# NCU08502 40S ribosomal protein S6 in Neurospora crassa

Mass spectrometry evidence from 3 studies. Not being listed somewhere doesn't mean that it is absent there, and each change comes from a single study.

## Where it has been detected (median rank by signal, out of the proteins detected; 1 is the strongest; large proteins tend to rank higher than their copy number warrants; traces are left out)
- cultured cells | rank 80 of 3200 (2 studies, 67 to 92)
- mycelium | rank 210 of 3600 (1 study)
- conidia | rank 410 of 3600 (1 study)